== Proteome response of Acinetobacter baumannii ATCC 19606 to xanthocillin X ==

Xanthocillin X is an isonitrile natural product antibiotic that is active against Acinetobacter baumannii. It binds heme directly, which disturbs the regulation of heme biosynthesis and causes porphyrins to accumulate, with resulting stress. Whole-cell proteomes of wild-type cells treated with xanthocillin X are compared with cells given the DMSO solvent alone.

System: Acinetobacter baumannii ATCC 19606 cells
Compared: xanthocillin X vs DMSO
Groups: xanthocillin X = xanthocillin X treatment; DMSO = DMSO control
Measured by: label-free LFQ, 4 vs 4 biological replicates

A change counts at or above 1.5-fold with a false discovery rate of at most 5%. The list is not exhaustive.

Of 2178 proteins tested, 75 were higher and 89 lower in “xanthocillin X” than in “DMSO”.

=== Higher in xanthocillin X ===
17 kDa surface antigen family protein (HMPREF0010_00185)  7.4x
Putative proton/sodium-glutamate symport protein GltT (HMPREF0010_00912)  3.3x
Transcriptional regulator, TetR family (HMPREF0010_00108)  2.9x
Hep/Hag repeat protein (HMPREF0010_01570)  2.5x
Fimbrial usher protein (HMPREF0010_00113)  2.5x
50S ribosomal protein L34 (rpmH)  2.4x
Probable TonB-dependent siderophore receptor PirA (pirA)  2.3x
Uncharacterized protein (HMPREF0010_03758)  2.3x
TonB-dependent siderophore receptor (HMPREF0010_03493)  2.2x
DNA-binding protein Fis (fis)  2.2x
Peptidylprolyl isomerase (ppiC)  2.2x
Ribose-phosphate pyrophosphokinase (prs)  2.1x
D-serine/D-alanine/glycine transporter (D0CEQ5)  2x
LysM domain protein (HMPREF0010_01322)  1.9x
Uncharacterized protein (HMPREF0010_02579)  1.9x
Auxiliary transport protein, membrane fusion protein (MFP) family protein (HMPREF0010_01917)  1.9x
30S ribosomal protein S18 (rpsR)  1.9x
Ion-translocating oxidoreductase complex subunit B (rnfB)  1.9x
50S ribosomal protein L21 (rplU)  1.9x
50S ribosomal protein L13 (rplM)  1.9x
Uncharacterized protein (HMPREF0010_02739)  1.9x
H-NS histone family protein (HMPREF0010_01961)  1.8x
50S ribosomal protein L16 (rplP)  1.8x
30S ribosomal protein S20 (rpsT)  1.8x
50S ribosomal protein L20 (rplT)  1.8x
RNA-binding protein, YhbY family (HMPREF0010_02051)  1.8x
SCPU domain-containing protein (HMPREF0010_00110)  1.8x
Uncharacterized protein (HMPREF0010_01793)  1.8x
TonB-dependent siderophore receptor (HMPREF0010_00269)  1.8x
Carbapenem susceptibility porin CarO (HMPREF0010_03537)  1.8x
8-amino-7-oxononanoate synthase (bioF)  1.8x
Cation/acetate symporter ActP (actP)  1.7x
Proline-specific permease ProY (proY)  1.7x
50S ribosomal protein L24 (rplX)  1.7x
Protein CsuE (csuE)  1.7x
Permease, cytosine/purine, uracil, thiamine, allantoin family (HMPREF0010_00862)  1.7x
Serine-type D-Ala-D-Ala carboxypeptidase (HMPREF0010_02222)  1.7x
4-carboxymuconolactone decarboxylase (pcaC)  1.7x
PTS system fructose-specific EIIBBC component (fruA)  1.7x
DEAD/DEAH box helicase (HMPREF0010_02602)  1.7x
Spore Coat Protein U domain protein (HMPREF0010_00111)  1.7x
30S ribosomal protein S21 (rpsU)  1.7x
Homoserine kinase (thrB)  1.6x
Urease subunit gamma (ureA)  1.6x
30S ribosomal protein S13 (rpsM)  1.6x
Rhs element Vgr protein (HMPREF0010_03468)  1.6x
50S ribosomal protein L18 (rplR)  1.6x
Uncharacterized protein (HMPREF0010_01316)  1.6x
50S ribosomal protein L15 (rplO)  1.6x
30S ribosomal protein S6 (rpsF)  1.6x
tRNA (cytidine(34)-2-O)-methyltransferase (trmL)  1.6x
Protein CsuC (csuC)  1.6x
50S ribosomal protein L27 (rpmA)  1.6x
Histidine ammonia-lyase (hutH)  1.6x
Amino acid permease (HMPREF0010_02895)  1.6x
30S ribosomal protein S15 (rpsO)  1.6x
Protein translocase subunit SecE (secE)  1.6x
Bacterial sugar transferase (HMPREF0010_03276)  1.6x
AAA_13 domain-containing protein (HMPREF0010_02430)  1.6x
Formimidoylglutamase (hutG)  1.5x
RNA-binding protein Hfq (hfq)  1.5x
ATP-dependent protease La (LON) domain protein (HMPREF0010_01569)  1.5x
Siderophore biosynthesis protein, IucA/IucC family (HMPREF0010_00731)  1.5x
Methylenetetrahydrofolate reductase (NAD(P)H) (HMPREF0010_00554)  1.5x
50S ribosomal protein L28 (rpmB)  1.5x
Phospholipase, patatin family (HMPREF0010_02767)  1.5x
Urocanate hydratase (hutU)  1.5x
Transcriptional regulator, GntR family (HMPREF0010_03398)  1.5x
Formyltetrahydrofolate deformylase (purU)  1.5x
Toxin-antitoxin system, toxin component, GNAT family (HMPREF0010_00845)  1.5x
Rieske [2Fe-2S] domain protein (HMPREF0010_03052)  1.5x
6-carboxy-5,6,7,8-tetrahydropterin synthase (HMPREF0010_00792)  1.5x
Transcriptional regulatory protein, C-terminal domain protein (HMPREF0010_00240)  1.5x
AAA domain-containing protein (HMPREF0010_00243)  1.5x
DcaP-like protein (HMPREF0010_01003)  1.5x

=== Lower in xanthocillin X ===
Phage protein (HMPREF0010_02412)  8x
Uncharacterized protein (HMPREF0010_02375)  7.7x
Uncharacterized protein (HMPREF0010_02413)  4.4x
Uncharacterized protein (HMPREF0010_02378)  4x
Toxin-antitoxin system, toxin component, Bro domain protein (HMPREF0010_00006)  2.9x
Uncharacterized protein (HMPREF0010_02803)  2.7x
Transporter, branched chain amino acid:cation symporter (LIVCS) family protein (HMPREF0010_01153)  2.6x
Aspartate racemase (HMPREF0010_00142)  2.6x
Uncharacterized protein (HMPREF0010_02397)  2.5x
5-oxoprolinase subunit A (pxpA)  2.1x
Trehalose 6-phosphate phosphatase (otsB)  2.1x
Metallo-beta-lactamase domain protein (HMPREF0010_03510)  2x
Transcriptional regulator, TetR family (HMPREF0010_00879)  2x
Uncharacterized protein (HMPREF0010_01150)  1.9x
Type VI secretion system lysozyme-related protein (HMPREF0010_01122)  1.9x
Uncharacterized protein (HMPREF0010_01126)  1.9x
Phage capsid protein (HMPREF0010_00603)  1.9x
Uncharacterized protein (HMPREF0010_02691)  1.9x
Conserved TM helix (HMPREF0010_01272)  1.9x
Cytochrome d ubiquinol oxidase, subunit II (cydB)  1.9x
Fumarylacetoacetase (fahA)  1.9x
Putative hydro-lyase HMPREF0010_01151 (HMPREF0010_01151)  1.9x
Diacylglycerol kinase catalytic domain protein (HMPREF0010_02065)  1.8x
Pyruvate carboxylase subunit A (pycA)  1.8x
Membrane fusion protein (MFP) family protein (HMPREF0010_01182)  1.8x
Oxidoreductase, short chain dehydrogenase/reductase family protein (HMPREF0010_00991)  1.8x
Putative aldehyde dehydrogenase DhaS (HMPREF0010_02252)  1.8x
Molybdate ABC transporter, periplasmic molybdate-binding protein (modA)  1.8x
Putative alkylphosphonate utilization operon protein PhnA (HMPREF0010_02802)  1.8x
Tautomerase enzyme (HMPREF0010_00903)  1.7x
DUF4256 domain-containing protein (HMPREF0010_03729)  1.7x
AB hydrolase-1 domain-containing protein (HMPREF0010_01064)  1.7x
Catalase (HMPREF0010_00992)  1.7x
Uncharacterized protein (HMPREF0010_03629)  1.7x
Penicillin-binding protein, transpeptidase domain protein (HMPREF0010_00844)  1.7x
Uncharacterized protein (HMPREF0010_01406)  1.7x
Efflux ABC transporter, permease protein (HMPREF0010_01523)  1.7x
Type VI secretion protein, VC_A0107 family (HMPREF0010_01125)  1.6x
Uncharacterized protein (HMPREF0010_01586)  1.6x
Uncharacterized protein (HMPREF0010_01251)  1.6x
LysM domain protein (HMPREF0010_03174)  1.6x
Secretory lipase (HMPREF0010_03456)  1.6x
Phenylacetate-CoA oxygenase/reductase, PaaK subunit (paaK)  1.6x
Glucose/Sorbosone dehydrogenase (HMPREF0010_03408)  1.6x
Hemerythrin HHE cation binding domain protein (HMPREF0010_02553)  1.6x
TPR_REGION domain-containing protein (HMPREF0010_02212)  1.6x
Coproporphyrinogen oxidase (hemF)  1.6x
OsmC-like protein (HMPREF0010_00838)  1.6x
Sel1 repeat protein (HMPREF0010_01758)  1.6x
Beta family protein (HMPREF0010_03604)  1.6x
Aconitate hydratase (acnA)  1.6x
Aminopeptidase (HMPREF0010_02326)  1.6x
Chloride peroxidase (cpo)  1.6x
Surface antigen (HMPREF0010_00996)  1.6x
Peptide signal (HMPREF0010_01931)  1.6x
Sulfate ABC transporter, sulfate-binding protein (HMPREF0010_02172)  1.6x
Activator of Hsp90 ATPase homologue 1/2-like C-terminal domain-containing protein (HMPREF0010_01532)  1.6x
OmpA family protein (HMPREF0010_01116)  1.6x
Peptidase family M3 (HMPREF0010_00769)  1.6x
Type IV / VI secretion system protein, DotU family (HMPREF0010_01111)  1.6x
Phenylacetate-CoA oxygenase, PaaG subunit (paaG)  1.6x
Glycerol-3-phosphate dehydrogenase (glpD)  1.6x
Protein PilG (pilG)  1.6x
DUF4468 domain-containing protein (HMPREF0010_00007)  1.6x
YceI-like domain protein (HMPREF0010_00837)  1.6x
Enoyl-CoA hydratase/isomerase family protein (HMPREF0010_01476)  1.6x
Heavy metal-associated domain protein (HMPREF0010_03636)  1.6x
Cytochrome D ubiquinol oxidase, subunit I (cydA)  1.6x
SPFH/Band 7/PHB domain protein (HMPREF0010_02860)  1.6x
Putative toxin-antitoxin system, toxin component (HMPREF0010_02800)  1.6x
Amidohydrolase family protein (HMPREF0010_00926)  1.6x
Competence/damage-inducible domain protein CinA (HMPREF0010_03152)  1.6x
Glyoxalase family protein (HMPREF0010_02779)  1.5x
Aldose 1-epimerase (mro)  1.5x
OsmC-like protein (HMPREF0010_01395)  1.5x
Cysteine synthase (cysK)  1.5x
Isochorismatase family protein (HMPREF0010_03526)  1.5x
Methyltransferase domain protein (HMPREF0010_01004)  1.5x
Beta-lactamase class A catalytic domain-containing protein (HMPREF0010_01156)  1.5x
Pirin family protein (HMPREF0010_02290)  1.5x
Uncharacterized protein (HMPREF0010_00093)  1.5x
Pirin family protein (HMPREF0010_02440)  1.5x
Uncharacterized protein (HMPREF0010_00417)  1.5x
Uncharacterized protein (HMPREF0010_02582)  1.5x
S-(Hydroxymethyl)glutathione synthase (HMPREF0010_01854)  1.5x
Dihydrolipoyl dehydrogenase (HMPREF0010_02690)  1.5x
VOC domain-containing protein (HMPREF0010_01396)  1.5x
Bacterial transferase hexapeptide repeat protein (HMPREF0010_01074)  1.5x
Uncharacterized protein (HMPREF0010_00396)  1.5x

Several TonB-dependent siderophore receptors, including PirA, rise with treatment, as do a number of small ribosomal proteins. Among the proteins that fall most are phage-related and uncharacterized proteins with neighbouring gene numbers, which points to a prophage region. Most changes are below threefold.